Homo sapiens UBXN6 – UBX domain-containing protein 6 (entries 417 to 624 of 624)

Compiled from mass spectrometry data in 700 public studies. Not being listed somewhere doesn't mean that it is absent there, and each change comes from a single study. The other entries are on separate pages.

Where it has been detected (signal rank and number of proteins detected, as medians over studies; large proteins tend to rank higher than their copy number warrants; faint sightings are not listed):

• neural stem cells  no. 4600 of 8400 (2 studies, 4300 to 4900)
• SKM-1 cells  no. 3900 of 6000 (1 study)
• colorectal cancer organoids  no. 4000 of 6400 (1 study)
• ME-1 cells  no. 3800 of 5800 (1 study)
• MEL202 R625G-DEG cells  no. 4500 of 7900 (1 study)
• A549-hACE2 cells  no. 4200 of 6700 (1 study)
• THP-1 macrophages  no. 3800 of 5600 (3 studies, 3300 to 4100)
• Huh7 cells (Homo sapiens with Severe acute respiratory syndrome coronavirus 2)  no. 4500 of 7600 (1 study)
• ovarian clear cell carcinoma cells  no. 4000 of 6100 (1 study)
• HEL92.1.7 cells  no. 3900 of 5800 (1 study)
• metastatic pancreatic ductal adenocarcinoma tumor  no. 4300 of 7000 (1 study)
• PL-21 cells  no. 3900 of 5700 (1 study)
• glioma stem cells  no. 4800 of 8500 (2 studies, 4600 to 5000)
• TIG-3 cells  no. 4200 of 6700 (1 study)
• GP2d cells  no. 4300 of 6700 (1 study)
• Ewing sarcoma cells  no. 4500 of 7300 (1 study)
• ML-2 cells  no. 4000 of 5800 (1 study)
• OV81.2 cells  no. 4500 of 7200 (1 study)
• H441 cells  no. 4600 of 7700 (2 studies, 4500 to 4800)
• KG-1 cells  no. 4100 of 6000 (1 study)
• induced pluripotent stem cells  no. 4700 of 7800 (9 studies, middle half 4400 to 5000)
• PLB-985 cells  no. 4100 of 5900 (1 study)
• Ishikawa cells  no. 4400 of 6800 (1 study)
• umbilical vein endothelial cells  no. 4200 of 6200 (2 studies, 4000 to 4400)
• SIG-M5 cells  no. 4100 of 5800 (1 study)
• A549-hACE2 cells (Homo sapiens with Severe acute respiratory syndrome coronavirus 2)  no. 4400 of 6700 (1 study)
• THP-1 macrophages (Homo sapiens with Vaccinia virus)  no. 4600 of 7200 (1 study)
• PSN1 cells  no. 5100 of 8900 (1 study)
• choroid plexus organoids  no. 4300 of 6300 (1 study)
• CD4+ T cells  no. 4800 of 7700 (2 studies, 4400 to 5100)
• SNU-C5 cells  no. 4900 of 8000 (1 study)
• EA.hy926 cells  no. 4900 of 7900 (2 studies, 4600 to 5100)
• MIA PaCa-2 cells  no. 4600 of 6900 (4 studies, 2500 to 5000)
• Calu-3 cells (Homo sapiens with Severe acute respiratory syndrome coronavirus 2)  no. 4700 of 7400 (3 studies, 4600 to 5100)
• SNU-C5 cells (Homo sapiens with Escherichia coli)  no. 5300 of 9100 (1 study)
• HFFF2 cells (Homo sapiens with Human betaherpesvirus 5)  no. 4600 of 6800 (1 study)
• RCC4 cells  no. 4400 of 6300 (1 study)
• KM12C cells  no. 4600 of 6800 (1 study)
• NALM-6 cells  no. 5000 of 8100 (1 study)
• EBC-1 cells  no. 4700 of 7100 (1 study)
• patient-derived tumoroids  no. 4600 of 6600 (1 study)
• SU.86.86 cells  no. 5000 of 7900 (1 study)
• TEX cells  no. 4700 of 6800 (1 study)
• BE(2)-C cells  no. 4900 of 7400 (1 study)
• gastric cancer cell lines  no. 5000 of 7500 (1 study)
• hESC-derived organoids  no. 4900 of 7200 (1 study)
• Calu-3 cells  no. 5100 of 7400 (2 studies, 5000 to 5100)
• Caco-2 cells (Homo sapiens with Severe acute respiratory syndrome coronavirus 2)  no. 5100 of 7400 (1 study)
• embryoid bodies  no. 5000 of 7200 (1 study)
• trophectoderm-like cells  no. 5800 of 8600 (1 study)

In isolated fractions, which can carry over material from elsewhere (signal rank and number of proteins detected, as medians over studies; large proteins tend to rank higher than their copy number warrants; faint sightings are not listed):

• angular gyrus, sarkosyl-insoluble fraction  no. 380 of 7500 (1 study)
• frontal cortex, sarkosyl-insoluble fraction  no. 330 of 2100 (1 study)
• brain white matter, myelin  no. 490 of 4600 (1 study)
• seminal plasma, extracellular vesicles  no. 350 of 2200 (1 study)
• brain, extracellular matrix  no. 290 of 1200 (1 study)
• cerebral cortex, insoluble fraction  no. 300 of 1200 (1 study)
• spinal cord, synaptoneurosomes  no. 740 of 5500 (1 study)
• angular gyrus, Sarkosyl-soluble fraction  no. 800 of 4000 (1 study)
• retinal pigment epithelium, mitochondria-enriched fraction  no. 880 of 4100 (1 study)
• brain, sarkosyl-insoluble fraction  no. 730 of 2500 (1 study)
• cerebral cortex, synaptoneurosomes  no. 1300 of 5400 (1 study)
• cerebral cortex, microvessels  no. 1600 of 6100 (1 study)
• engineered vascular tissue, ECM-enriched extract (guanidine)  no. 2100 of 7800 (1 study)

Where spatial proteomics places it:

• cytosol  U2OS cells, NCI-H727 cells, HEK293 cells, iNeurons, A549 cells

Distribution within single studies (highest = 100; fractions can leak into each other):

• prostate cancer cell lines 100, kidney cancer cell lines 89, autonomic ganglia cancer cell lines 78, haematopoietic and lymphoid cancer cell lines 76, down to liver cancer cell lines 47
• HCC1419 cells 100, MDA-MB-157 cells 94, T47D cells 73, CAL-51 cells 56, down to MCF7 cells 43
• foreskin fibroblasts 100, embryoid bodies 32, induced pluripotent stem cells 30
• foreskin fibroblasts 100, embryoid bodies 55, embryonic stem cells 55
• foreskin fibroblasts 100, embryoid bodies 58, embryonic stem cells 52
• UT-7 cells 100, MV4-11 cells 38, MOLM-13 cells 37, KG-1a cells 34, down to THP-1 cells 12
• A375 cells 100, G-361 cells 70, SH-4 cells 59, SK-MEL-1 cells 55, down to SK-MEL-3 cells 29
• TT cells 100, COR-L24 cells 62, SU.86.86 cells 11, KYSE-270 cells 6
• foreskin fibroblasts 100, embryonic stem cells 27
• RPE1 cells 100, U2OS cells 69, HEK293T cells 46, HCT116 cells 44
• SNU-387 cells 100, Hep3B cells 76, Huh7 cells 63, PLC/PRF/5 cells 56, down to HuH-6 cells 24
• Panc 10.05 cells 100, AsPC-1 cells 67, HPAC cells 39, MIA PaCa-2 cells 39, down to PANC-1 cells 3
• SNU-387 cells 100, Hep3B cells 77, Huh7 cells 64, PLC/PRF/5 cells 57, down to PH5CM-LTb1 cells 16
• GIN31 cells 100, GIN28 cells 63, astrocytes 32, GIN8 cells 20
• GIN31 cells membranes 100, astrocytes membranes 67, GIN28 cells membranes 52, GIN8 cells membranes 37
• SK-OV-3 cells 100, NIH:OVCAR-3 cells 95, KURAMOCHI cells 84, ES-2 cells 77, down to IGROV1 cells 35
• bone marrow reticulocytes 100, reticulocytes 54
• MOLM-16 cells 100, NOMO-1 cells 47, K562 cells 38

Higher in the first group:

• 6 Gy irradiation (48 h) vs untreated, in PBRM1 knockout cells, in human 1BR3-hTERT immortalized fibroblasts: 1.4-fold (n=2)
• dexamethasone (1 µM, 48 h) vs untreated, in human A549 lung adenocarcinoma cells: 1.7-fold (n=4)
• term vs second trimester gestation, in extracellular vesicles isolated from human amniotic fluid: 1.6-fold (n=6)
• 7 days storage vs immediate processing, citrate tube, in large extracellular vesicles isolated from blood plasma of healthy adults: quantified only in Citrate 7 d (n=3)
• bone marrow (immature) reticulocytes vs circulating reticulocytes, in human bone marrow reticulocytes vs human circulating reticulocytes isolated from peripheral blood: 1.8-fold (n=4)
• SARS-CoV-2 infection (24 h) vs mock, in human Calu-3 cells: 1.3-fold (n=3)
• day 70 vs day 0 of differentiation, in human cerebral organoids derived from stem cells: 1.4-fold (n=4)
• day 120 vs day 0 of differentiation, in human cerebral organoids derived from stem cells: 1.4-fold (n=4)
• cortical organoids (IDMA medium) vs undifferentiated iPSCs, in 10-week cortical organoids differentiated from human induced pluripotent stem cells vs human induced pluripotent stem cells (UCLiOO017-A-1 line): 3.7-fold (n=3)
• cortical organoids (BrainPhys medium) vs undifferentiated iPSCs, in 10-week cortical organoids differentiated from human induced pluripotent stem cells vs human induced pluripotent stem cells (UCLiOO017-A-1 line): 3.2-fold (n=3)
• Torin vs DMSO, in cultured human cells (FamC set): 1.5-fold (n=4)
• Torin vs DMSO, in cultured human cells (FamB set): 1.4-fold (n=4)
• 30 days of differentiation vs undifferentiated stem cells, in human neocortex-derived neuroepithelial stem cell cultures: 2.3-fold (n=3)
• 60 days of differentiation vs undifferentiated stem cells, in human neocortex-derived neuroepithelial stem cell cultures: 2.9-fold (n=3)
• 90 days of differentiation vs undifferentiated stem cells, in human neocortex-derived neuroepithelial stem cell cultures: 3.4-fold (n=3)
• 120 days of differentiation vs undifferentiated stem cells, in human neocortex-derived neuroepithelial stem cell cultures: 1.8-fold (n=2)
• polychromatophilic stage vs late basophilic stage, in FACS-sorted erythroid cells from in vitro differentiation of human CD34+ hematopoietic stem and progenitor cells: 1.7-fold (n=4)
• orthochromatic stage vs polychromatophilic stage, in FACS-sorted erythroid cells from in vitro differentiation of human CD34+ hematopoietic stem and progenitor cells: 1.5-fold (n=4)
• gefitinib-resistant HCC827/GR vs parental HCC827, in human HCC827 lung adenocarcinoma cells: 1.5-fold (n=3)
• COX6B1 knockout vs wild type, in human HEK293 cells: 1.5-fold (n=3)
• TSPAN2 overexpression vs CD63 overexpression, in extracellular vesicles from human HEK-293T cells: 1.9-fold (n=3)
• MG132 vs DMSO in cysteine-free medium, in human HEK293T cells: 1.8-fold (n=4)
• miR-940 overexpression vs control pre-miR transfection, in human HT-1080 fibrosarcoma cells: 1.6-fold (n=4)
• ionizing radiation-induced senescence vs proliferating cells, in human hTERT RPE-1 retinal pigment epithelial cells: 2.1-fold (n=4)
• Inflachromene (5 days) vs untreated, in proliferative early-passage human IMR90 lung fibroblasts: 1.7-fold (n=3)
• Ngn2-induced neurons (18 days) vs hiPSCs, in human hiPSC-derived Ngn2-induced neurons vs human hiPSCs: 4-fold (n=2)
• day 8 vs day 0 of neuronal differentiation, in H9 human embryonic stem cells differentiating into induced neurons by NGN2 induction: 1.3-fold (n=2)
• day 10 vs day 0 of neuronal differentiation, in H9 human embryonic stem cells differentiating into induced neurons by NGN2 induction: 1.4-fold (n=2)
• day 7 of neuronal induction vs undifferentiated iPSCs, in human iPSC-derived cells carrying doxycycline-inducible NGN2, cultured feeder-free: 2.4-fold (n=3)
• day 14 of neuronal induction vs undifferentiated iPSCs, in human iPSC-derived cells carrying doxycycline-inducible NGN2, cultured feeder-free: 2.9-fold (n=3)
• day 60 vs day 5 of maturation, wild type, in human iPSC-derived cardiomyocytes: 4.3-fold (n=3)
• day 60 vs day 5 of maturation, cTnC D65A mutant, in human iPSC-derived cardiomyocytes: 3.4-fold (n=3)
• day 17 of differentiation vs day 0, in human induced pluripotent stem cells differentiated into keratinocytes in culture: 1.9-fold (n=5)
• day 10 of neuronal differentiation vs undifferentiated iPSCs, in human KOLF2.1J iPSCs differentiated into neurons in culture: 1.6-fold (n=5)
• day 14 of neuronal differentiation vs undifferentiated iPSCs, in human KOLF2.1J iPSCs differentiated into neurons in culture: 1.9-fold (n=5)
• day 21 of neuronal differentiation vs undifferentiated iPSCs, in human KOLF2.1J iPSCs differentiated into neurons in culture: 1.8-fold (n=5)
• day 28 of neuronal differentiation vs undifferentiated iPSCs, in human KOLF2.1J iPSCs differentiated into neurons in culture: 2.1-fold (n=5)
• PMA vs untreated, in SNORD127-inactivated cells, in human K562 cells with SNORD127 gene inactivated: 3.7-fold (n=3)
• PMA vs untreated, in SNORD91A-inactivated cells, in human K562 cells with SNORD91A gene inactivated: 1.8-fold (n=4)
• MYLIP knockdown vs non-targeting control, in lysosomes isolated by Lyso-IP from human K562 CRISPRi cells (total lysosomal extract): 1.7-fold (n=3)
• differentiation day 2 (48 h) vs proliferating myoblasts (day -1), in immortalized human KM155C25 skeletal muscle satellite cells: 1.4-fold (n=3)
• differentiation day 3 (72 h) vs proliferating myoblasts (day -1), in immortalized human KM155C25 skeletal muscle satellite cells: 1.5-fold (n=3)
• differentiation day 4 (96 h) vs proliferating myoblasts (day -1), in immortalized human KM155C25 skeletal muscle satellite cells: 1.5-fold (n=3)
• day 15 of differentiation vs day 0, wild type, in human LUHMES cells differentiated towards neurons in culture: 2.1-fold (n=3)
• TGF-β1 (10 days) vs untreated, in human MCF10A cells: 1.4-fold (n=2)
• ALKAL2 with lorlatinib vs ALKAL2 alone, 24 h, in human NB1 neuroblastoma cells: 1.4-fold (n=2)
• ONECUT2 induction with doxycycline vs uninduced, in human NCI-H510 small cell lung cancer cells with doxycycline-inducible ONECUT2: 1.7-fold (n=4)
• acinar cell carcinoma vs normal, in formalin-fixed paraffin-embedded pancreas tissue from people: 1.8-fold (n=9)
• day 59 duct-like organoids vs day 13 pancreatic progenitors, in pancreatic cells differentiated in vitro from human embryonic stem cell line HUES8: 1.3-fold (n=3)
• 5 uM brequinar (24 h) vs DMSO, in human PaTu-8988T pancreatic cancer cells: 1.3-fold (n=3)
• PC3 prostate cancer cells vs benign RWPE-1 cells, both in MEM, in human PC3 prostate cancer cells vs human RWPE-1 benign prostate epithelial cells: 1.5-fold (n=3)
• day 3 vs day 0 of neuronal induction, 2D culture, in human ReNcell neural stem cells differentiated into neurons: 1.4-fold (n=2)
• day 8 vs day 0 of neuronal induction, 2D culture, in human ReNcell neural stem cells differentiated into neurons: 1.7-fold (n=2)
• day 18 vs day 0 of neuronal induction, 2D culture, in human ReNcell neural stem cells differentiated into neurons: 1.6-fold (n=2)
• day 8 vs day 0 of neuronal induction, 3D culture, in human ReNcell neural stem cells differentiated into neurons: 1.4-fold (n=2)
• day 18 vs day 0 of neuronal induction, 3D culture, in human ReNcell neural stem cells differentiated into neurons: 1.4-fold (n=2)
• retinoic acid (7 days) vs vehicle, in human SH-SY5Y neuroblastoma cells: 1.6-fold (n=3)
• acidic pH 6.4 vs pH 7.4, both in hypoxia, in human SW1222 colorectal cancer cells: 1.7-fold (n=3)
• prostratin vs untreated, in human U1 promonocytic cells latently infected with HIV-1: 1.4-fold (n=3)
• reconditioning with whole blood vs decellularized, in tissue-engineered human veins: 1.7-fold (n=15)
• TA shRNA knockdown vs no knockdown, both with doxycycline for 9 days, in human WaGa Merkel cell carcinoma cells: 2.2-fold (n=3)
• TA shRNA knockdown vs wild type (10 days), in human WaGa Merkel cell carcinoma cells: 2.3-fold (n=3)

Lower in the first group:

• CR-1-31-B (10 nM, 36 h) vs DMSO, in human A375 melanoma cells: 1.6-fold (n=4)
• CR-1-31-B (10 nM, 36 h) vs DMSO, in BRAF-inhibitor-resistant human A375R melanoma cells selected with PLX4032: 1.6-fold (n=4)
• EBV infection (4 days) vs uninfected, in primary B cells isolated from human peripheral blood and cultured: 2.2-fold (n=3)
• EBV infection (7 days) vs uninfected, in primary B cells isolated from human peripheral blood and cultured: 2.1-fold (n=3)
• EBV infection (14 days) vs uninfected, in primary B cells isolated from human peripheral blood and cultured: 1.8-fold (n=3)
• EBV infection (28 days) vs uninfected, in primary B cells isolated from human peripheral blood and cultured: 1.6-fold (n=3)
• toxic epidermal necrolysis vs healthy skin, in pan-cytokeratin-positive keratinocytes laser-microdissected from FFPE skin biopsies of people: 2-fold (n=5)
• neoplastic parenchyma vs histologically healthy acinar parenchyma, in microdissected parenchymal regions of pancreas from pancreatic ductal adenocarcinoma patients: 8.5-fold (n=9)
• invasive carcinoma vs FOXJ1-negative epithelium, in laser-microdissected epithelial cells from human fallopian tube lesions and high-grade serous carcinoma: 2.1-fold (n=6)
• 5 µM FRB44 vs untreated, in patient-derived GNS166 glioma stem cells cultured as adherent neural stem cell cultures: 1.5-fold (n=4)
• hypoxia (1% O2, 1 week) vs normoxia (21% O2), in human HEK293 wild-type cells: 2-fold (n=3)
• chronic heat stress 39 °C for 1 day vs 37 °C, wild type, in human HEK293T cells: 2.1-fold (n=3)
• chronic heat stress 39 °C for 4 days vs 37 °C, wild type, in human HEK293T cells: 1.7-fold (n=3)
• chronic heat stress 39 °C for 1 day vs 37 °C, Hsp90α knockout, in human HEK293T cells: 1.6-fold (n=3)
• HCMV infection (72 h) vs mock, in wild-type cells, in human HFF-1 foreskin fibroblasts: 2.4-fold (n=4)
• HCMV infection (48 h) vs mock, in ZAP knockout cells, in human HFF-1 foreskin fibroblasts: 1.8-fold (n=4)
• HCMV infection (72 h) vs mock, in ZAP knockout cells, in human HFF-1 foreskin fibroblasts: 2.2-fold (n=4)
• MVA infection (8 h) vs mock-infected, in human HFFF-TERT telomerase-immortalised foreskin fibroblasts: 1.4-fold (n=2)
• MVA infection (12 h) vs mock-infected, in human HFFF-TERT telomerase-immortalised foreskin fibroblasts: 1.6-fold (n=2)
• MVA infection (18 h) vs mock-infected, in human HFFF-TERT telomerase-immortalised foreskin fibroblasts: 1.6-fold (n=2)
• MVA infection with cytosine arabinoside (18 h) vs mock-infected, in human HFFF-TERT telomerase-immortalised foreskin fibroblasts: 1.6-fold (n=2)
• iPSC 201B7 vs parental dermal fibroblasts, in human induced pluripotent stem cells 201B7 vs human dermal fibroblasts HDF1388 in culture: 2.9-fold (n=3)
• aneurysm tissue without thrombus vs control aorta, in infrarenal abdominal aorta tissue from human adults: 3.4-fold (n=5)
• lesional vs non-lesional skin of psoriasis patients, in laser-microdissected inner epidermis (excluding stratum corneum) of human skin biopsies: 1.5-fold (n=8)
• JC polyomavirus infection (day 14) vs mock infection, in small extracellular vesicles from the supernatant of human iPSC-derived astrocytes: 1.9-fold (n=4)
• JC polyomavirus infection (day 21) vs mock infection, in small extracellular vesicles from the supernatant of human iPSC-derived astrocytes: 2.2-fold (n=4)
• JC polyomavirus infection (day 28) vs mock infection, in small extracellular vesicles from the supernatant of human iPSC-derived astrocytes: 3.1-fold (n=4)
• day 5 vs day 0 of doxycycline-induced NGN3 differentiation, in human NGN3-inducible iPSC-derived neurons (NGN3m line) differentiated in culture: quantified only in Day 0 (n=3)
• day 4 of differentiation vs day 0 iPSCs, in human Ff-I01 iPSCs differentiated into hepatocyte-like cells in 2D culture: 1.7-fold (n=2)
• day 7 of differentiation vs day 0 iPSCs, in human Ff-I01 iPSCs differentiated into hepatocyte-like cells in 2D culture: 1.7-fold (n=3)
• day 9 of differentiation vs day 0 iPSCs, in human Ff-I01 iPSCs differentiated into hepatocyte-like cells in 2D culture: 1.4-fold (n=3)
• day 17 of differentiation vs day 0 iPSCs, in human Ff-I01 iPSCs differentiated into hepatocyte-like cells in 2D culture: 1.6-fold (n=2)
• heat shock (2 h recovery) vs mock shock, in NP-40-soluble proteins of human K562 cells: 1.4-fold (n=3)
• FT709 (10 µM, 24 h) vs DMSO, in human MiaPaCa-2 pancreatic cancer cells: 1.6-fold (n=6)
• WEHI-092 (10 µM, 24 h) vs DMSO, in human MiaPaCa-2 pancreatic cancer cells: 1.9-fold (n=5)
• diclofenac (6 h) vs untreated, in primary human hepatocytes in culture: 1.6-fold (n=3)
• interleukin-6 plus diclofenac vs interleukin-6 alone (6 h), in primary human hepatocytes in culture: 1.8-fold (n=3)
• MVA infection (12 h) vs mock-infected (12 h), in PMA-differentiated human THP-1 macrophages: 1.4-fold (n=2)
• MVA infection with cytosine arabinoside (12 h) vs mock-infected (12 h), in PMA-differentiated human THP-1 macrophages: 1.4-fold (n=2)
• temozolomide for 6 days vs untreated, in human U251 glioblastoma cells under continuous temozolomide treatment: 1.6-fold (n=5)

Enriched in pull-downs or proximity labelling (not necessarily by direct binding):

• sHA1 pull-down vs biotin alone, in pull-downs with NeutrAvidin beads from lysates of human bone marrow stromal cells: quantified only in sHA1 (n=5)
• ppsHA pull-down vs biotin alone, in pull-downs with NeutrAvidin beads from lysates of human bone marrow stromal cells: quantified only in ppsHA (n=5)
• mature ISG15 bait vs eDHFR bait, both with interferon-α for 24 h, in anti-FLAG Virotrap particle pull-downs from human HEK293T cells: 6.5-fold (n=4)
• non-conjugatable ISG15 bait vs eDHFR bait, both with interferon-α for 24 h, in anti-FLAG Virotrap particle pull-downs from human HEK293T cells: 5.6-fold (n=4)
• ISG15 precursor bait vs eDHFR bait, both with interferon-α for 24 h, in anti-FLAG Virotrap particle pull-downs from human HEK293T cells: 5.4-fold (n=4)
• UBXN6 full-length pull-down vs eDHFR control, in Virotrap particle anti-FLAG pull-downs from human HEK293T cells: quantified only in UBXN6 full-length (n=3)
• HA-tagged VCP pull-down vs empty-vector control pull-down, mock-infected, in anti-HA pull-downs from human Huh7.5 hepatoma cells: quantified only in VCP mock (n=5)

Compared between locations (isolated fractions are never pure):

• embryonal carcinoma cells vs foreskin fibroblasts, in Homo sapiens: quantified only in Fibroblasts (n=3)
• density fraction 4 (endo-lysosomal-enriched EVs) vs fraction 1 (plasma membrane-enriched EVs), in extracellular vesicles isolated by density gradient from postmortem brain tissue of individuals with Alzheimer's disease: 3.4-fold higher (n=8)
• density fraction 8 vs fraction 1, in extracellular vesicles isolated by density gradient from postmortem brain tissue of individuals with Alzheimer's disease: 4.1-fold higher (n=5)
• nucleus vs cytosol, resting cells, in Homo sapiens CD4+ T cells: 3.9-fold lower (n=3)
• membrane/organelle fraction vs cytosol, resting cells, in Homo sapiens CD4+ T cells: 2-fold lower (n=3)
• embryonic stem cells vs foreskin fibroblasts, in Homo sapiens: 3.4-fold lower (n=3)
• fibroblasts vs iPSCs, in Homo sapiens: 3.3-fold higher (n=3)
• foreskin fibroblasts vs H9 embryonic stem cells, in Homo sapiens: 1.8-fold higher (n=3)
• foreskin fibroblasts vs HS980 embryonic stem cells, in Homo sapiens: 1.9-fold higher (n=3)
• HT-29 cells vs iPSCs, in Homo sapiens: 1.4-fold higher (n=3)
• 100,000 g pellet vs 10,000 g pellet, in extracellular vesicles from conditioned medium of human Jurkat cells: 2.6-fold higher (n=3)
• nucleus vs cytosol, in human neural stem cells: 1.5-fold lower (n=4)
• RKO cells vs iPSCs, in Homo sapiens: 1.5-fold higher (n=3)
• extracellular vesicles vs whole cell lysate, in Homo sapiens trophectoderm stem cells: 4.2-fold higher (n=6)

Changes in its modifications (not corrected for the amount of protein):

• S315 phosphorylation (Q9BZV1): 30 min anti-IgM stimulation vs unstimulated, both with DMSO solvent, in human BL-2 Burkitt lymphoma cells: 2-fold higher (n=2)
• S96 phosphorylation (Q9BZV1): cisplatin for 24 h vs untreated, V5-CT45 cells, in human OVCAR5 ovarian cancer cells: quantified only in CT45 untreated (n=4)
• S96 phosphorylation (Q9BZV1): DYRK1B-SFB overexpression (doxycycline, 36 h) vs DYRK1B control line, in human RPE1 epithelial cells: 1.7-fold lower (n=2)